# Protein content of cerebrospinal fluid from cognitively healthy older adults

Cerebrospinal fluid was collected from older adults without cognitive impairment, who served as controls in a study searching for Alzheimer's disease biomarkers. Proteins were captured and digested on a membrane plate, then measured by label-free shotgun mass spectrometry. Most CSF protein comes from blood, with a smaller share made in the brain and its membranes.

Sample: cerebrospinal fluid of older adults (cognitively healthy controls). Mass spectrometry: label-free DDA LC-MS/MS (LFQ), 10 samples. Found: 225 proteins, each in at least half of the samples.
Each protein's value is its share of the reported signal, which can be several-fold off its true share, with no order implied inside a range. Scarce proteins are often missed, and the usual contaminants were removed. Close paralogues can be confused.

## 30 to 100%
- Albumin (ALB)

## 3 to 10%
- Prostaglandin-H2 D-isomerase (PTGDS)
- Alpha-1-antitrypsin (SERPINA1)
- Serotransferrin (TF)

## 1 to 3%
- Apolipoprotein A-I (APOA1)
- Apolipoprotein E (APOE)
- Complement C3 (C3)
- Clusterin (CLU)
- Cystatin-C (CST3)
- Gelsolin (GSN)
- Immunoglobulin heavy constant gamma 3 (IGHG3)
- Transthyretin (TTR)

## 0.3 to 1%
- Alpha-1B-glycoprotein (A1BG)
- Alpha-2-macroglobulin (A2M)
- Angiotensinogen (AGT)
- Apolipoprotein A-II (APOA2)
- Apolipoprotein D (APOD)
- Complement C4-B (C4B)
- Ceruloplasmin (CP)
- Vitamin D-binding protein (GC)
- Hemopexin (HPX)
- Immunoglobulin heavy constant alpha 1 (IGHA1)
- Immunoglobulin heavy constant gamma 1 (IGHG1)
- Immunoglobulin heavy constant gamma 2 (IGHG2)
- Alpha-1-antichymotrypsin (SERPINA3)
- Antithrombin-III (SERPINC1)
- Pigment epithelium-derived factor (SERPINF1)

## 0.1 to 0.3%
- Amyloid beta precursor like protein 1 (APLP1)
- Apolipoprotein A-IV (APOA4)
- Beta-2-glycoprotein 1 (APOH)
- Amyloid-beta precursor protein (APP)
- Beta-2-microglobulin (B2M)
- Beta-1,4-glucuronyltransferase 1 (B4GAT1)
- Complement factor B (CFB)
- Complement factor H (CFH)
- Neural cell adhesion molecule L1-like protein (CHL1)
- Calsyntenin-1 (CLSTN1)
- Beta-Ala-His dipeptidase (CNDP1)
- Autotaxin (ENPP2)
- Protein FAM3C (FAM3C)
- Fibrinogen alpha chain (FGA)
- Fibrinogen beta chain (FGB)
- Fibrinogen gamma chain (FGG)
- Fibronectin (FN1)
- Haptoglobin (HP)
- Immunoglobulin kappa constant (IGKC)
- Immunoglobulin lambda constant 2 (IGLC2/IGLC3)
- Kallikrein-6 (KLK6)
- Kininogen-1 (KNG1)
- Neuronal cell adhesion molecule (NRCAM)
- Alpha-1-acid glycoprotein 1 (ORM1)
- Plasminogen (PLG)
- SPARC-like protein 1 (SPARCL1)
- Vitronectin (VTN)

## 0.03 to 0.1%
- Afamin (AFM)
- Alpha-2-HS-glycoprotein (AHSG)
- Brevican core protein (BCAN)
- Complement C1q subcomponent subunit B (C1QB)
- Complement C1s subcomponent (C1S)
- Complement component C7 (C7)
- Complement component C9 (C9)
- Monocyte differentiation antigen CD14 (CD14)
- Contactin-1 (CNTN1)
- Carboxypeptidase E (CPE)
- Cartilage acidic protein 1 (CRTAC1)
- Cathepsin D (CTSD)
- Dystroglycan 1 (DAG1)
- Dickkopf-related protein 3 (DKK3)
- Prothrombin (F2)
- Fibulin-1 (FBLN1)
- Hemoglobin subunit alpha (HBA1)
- Hemoglobin subunit beta (HBB)
- Histidine-rich glycoprotein (HRG)
- Immunoglobulin heavy constant gamma 4 (IGHG4)
- Inter-alpha-trypsin inhibitor heavy chain H2 (ITIH2)
- Inter-alpha-trypsin inhibitor heavy chain H4 (ITIH4)
- Leucine-rich alpha-2-glycoprotein (LRG1)
- Neural cell adhesion molecule 1 (NCAM1)
- Protein kinase C-binding protein NELL2 (NELL2)
- Neuronal pentraxin-1 (NPTX1)
- Mimecan (OGN)
- ProSAAS (PCSK1N)
- Phospholipid transfer protein (PLTP)
- Retinol-binding protein 4 (RBP4)
- Secretogranin-3 (SCG3)
- Semaphorin-7A (SEMA7A)
- Alpha-2-antiplasmin (SERPINF2)
- Plasma protease C1 inhibitor (SERPING1)
- Extracellular superoxide dismutase [Cu-Zn] (SOD3)

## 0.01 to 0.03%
- Actin, cytoplasmic 2 (ACTG1/ACTB/ACTG2/…)
- Fructose-bisphosphate aldolase A (ALDOA)
- Zinc-alpha-2-glycoprotein (AZGP1)
- Complement C1q subcomponent subunit C (C1QC)
- Complement C1r subcomponent (C1R)
- Complement C4-A (C4A)
- Voltage-dependent calcium channel subunit alpha-2/delta-1 (CACNA2D1)
- Cadherin-2 (CDH2)
- Complement factor D (CFD)
- Tetranectin (CLEC3B)
- Contactin-2 (CNTN2)
- Collagen alpha-1(VI) chain (COL6A1)
- Extracellular matrix protein 1 (ECM1)
- EGF-containing fibulin-like extracellular matrix protein 1 (EFEMP1)
- Ephrin type-A receptor 4 (EPHA4)
- Coagulation factor XII (F12)
- IgGFc-binding protein (FCGBP)
- Ganglioside GM2 activator (GM2A)
- Glutathione peroxidase 3 (GPX3)
- Basement membrane-specific heparan sulfate proteoglycan core protein (HSPG2)
- Insulin-like growth factor-binding protein 7 (IGFBP7)
- Immunoglobulin heavy constant mu (IGHM)
- Immunoglobulin kappa variable 2D-28 (IGKV2D-28/IGKV2-28/IGKV2D-40/…)
- Immunoglobulin kappa variable 3-15 (IGKV3-15/IGKV3D-15/IGKV3D-7)
- Immunoglobulin kappa variable 3-20 (IGKV3-20)
- Immunoglobulin lambda-1 light chain (IGLL5/IGLC1)
- Inter-alpha-trypsin inhibitor heavy chain H1 (ITIH1)
- L-lactate dehydrogenase B chain (LDHB)
- Galectin-3-binding protein (LGALS3BP)
- Lumican (LUM)
- Multiple epidermal growth factor-like domains protein 8 (MEGF8)
- 72 kDa type IV collagenase (MMP2)
- Neural cell adhesion molecule 2 (NCAM2)
- Neuronal growth regulator 1 (NEGR1)
- Neurofascin (NFASC)
- NPC intracellular cholesterol transporter 2 (NPC2)
- Neuronal pentraxin receptor (NPTXR)
- Neurotrimin (NTM)
- Oligodendrocyte-myelin glycoprotein (OMG)
- Alpha-1-acid glycoprotein 2 (ORM2)
- Immunoglobulin alpha-2 heavy chain (P0DOX2)
- Procollagen C-endopeptidase enhancer 1 (PCOLCE)
- Phosphatidylethanolamine-binding protein 1 (PEBP1)
- Phosphatidylethanolamine-binding protein 4 (PEBP4)
- N-acetylmuramoyl-L-alanine amidase (PGLYRP2)
- Pyruvate kinase PKM (PKM)
- Vitamin K-dependent protein S (PROS1)
- Prosaposin (PSAP)
- Reelin (RELN)
- Ribonuclease pancreatic (RNASE1)
- Corticosteroid-binding globulin (SERPINA6)
- Heparin cofactor 2 (SERPIND1)
- Osteopontin (SPP1)
- Transforming growth factor-beta-induced protein ig-h3 (TGFBI)
- Metalloproteinase inhibitor 2 (TIMP2)

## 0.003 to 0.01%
- Disintegrin and metalloproteinase domain-containing protein 22 (ADAM22)
- CD166 antigen (ALCAM)
- Fructose-bisphosphate aldolase C (ALDOC)
- Protein AMBP (AMBP)
- Amyloid beta precursor like protein 2 (APLP2)
- Apolipoprotein C-III (APOC3)
- Ecto-ADP-ribosyltransferase 3 (ART3)
- UPF0764 protein C16orf89 (C16orf89)
- Complement C2 (C2)
- Complement component C6 (C6)
- Complement component C8 alpha chain (C8A)
- Complement component C8 gamma chain (C8G)
- Cell adhesion molecule 3 (CADM3)
- Cell adhesion molecule 4 (CADM4)
- Cadherin-13 (CDH13)
- Complement factor I (CFI)
- Chromogranin-A (CHGA)
- Collagen alpha-1(XVIII) chain (COL18A1)
- Collagen alpha-1(I) chain (COL1A1)
- Endonuclease domain-containing 1 protein (ENDOD1)
- Aspartate aminotransferase, cytoplasmic (GOT1)
- Immunoglobulin heavy variable 3-53 (IGHV3-53/IGHV3-66/IGHV3-30-5/…)
- Immunoglobulin heavy variable 3-72 (IGHV3-72/IGHV3-15/IGHV3-73)
- Immunoglobulin superfamily member 8 (IGSF8)
- Immunoglobulin superfamily containing leucine-rich repeat protein (ISLR)
- Phosphatidylcholine-sterol acyltransferase (LCAT)
- Vesicular integral-membrane protein VIP36 (LMAN2)
- Limbic system-associated membrane protein (LSAMP)
- Lysozyme C (LYZ)
- Cell surface glycoprotein MUC18 (MCAM)
- Neurocan core protein (NCAN)
- Neogenin (NEO1)
- Neurexin-1 (NRXN1)
- Neurexin-2 (NRXN2)
- Neurexin-3 (NRXN3)
- Osteomodulin (OMD)
- Opioid-binding protein/cell adhesion molecule (OPCML)
- Immunoglobulin kappa light chain (P0DOX7)
- Peptidyl-glycine alpha-amidating monooxygenase (PAM)
- Plexin domain-containing protein 2 (PLXDC2)
- Serum paraoxonase/arylesterase 1 (PON1)
- Peptidyl-prolyl cis-trans isomerase B (PPIB)
- Receptor-type tyrosine-protein phosphatase zeta (PTPRZ1)
- Ribonuclease T2 (RNASET2)
- Serum amyloid A-4 protein (SAA4)
- Thyroxine-binding globulin (SERPINA7)
- Tyrosine-protein phosphatase non-receptor type substrate 1 (SIRPA/SIRPB1)
- Superoxide dismutase [Cu-Zn] (SOD1)
- SPARC (SPARC)
- Thy-1 membrane glycoprotein (THY1)
- Tripeptidyl-peptidase 1 (TPP1)
- Neurosecretory protein VGF (VGF)
- V-set and transmembrane domain-containing protein 2A (VSTM2A)

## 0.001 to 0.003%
- Complement C5 (C5)
- Cell growth regulator with EF hand domain protein 1 (CGREF1)
- Secretogranin-1 (CHGB)
- Chitinase-3-like protein 1 (CHI3L1)
- Ciliary neurotrophic factor receptor subunit alpha (CNTFR)
- Macrophage colony-stimulating factor 1 receptor (CSF1R)
- Exostosin-like 2 (EXTL2)
- Coagulation factor V (F5)
- Secreted frizzled-related protein 3 (FRZB)
- Follistatin-related protein 4 (FSTL4)
- Glyceraldehyde-3-phosphate dehydrogenase (GAPDH)
- Immunoglobulin heavy variable 3-74 (IGHV3-74)
- Alpha-mannosidase 2x (MAN2A2)
- Nidogen-2 (NID2)
- Olfactomedin-like protein 3 (OLFML3)
- Receptor-type tyrosine-protein phosphatase gamma (PTPRG)
- Retinoic acid receptor responder protein 2 (RARRES2)
- Semaphorin-4B (SEMA4B)
- Seizure 6-like protein (SEZ6L)
- Seizure 6-like protein 2 (SEZ6L2)
- SLIT and NTRK-like protein 1 (SLITRK1)
- Vasorin (VASN)

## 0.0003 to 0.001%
- Tyrosine-protein kinase receptor UFO (AXL)
- Collagen alpha-2(I) chain (COL1A2)
- Collagen alpha-3(VI) chain (COL6A3)
- Plexin-B2 (PLXNB2)
- Poliovirus receptor (PVR)
- Secretogranin-2 (SCG2)

Values are each protein's share of the total protein signal, not absolute amounts. Albumin dominates, followed by prostaglandin-H2 D-isomerase (beta-trace), a marker of CSF made by the meninges and choroid plexus, and by transferrin, alpha-1-antitrypsin and cystatin C. Alongside plasma-derived proteins such as immunoglobulins, complement and apolipoproteins, brain-derived proteins appear, including APLP1, APP, NRCAM, CHL1 and kallikrein-6.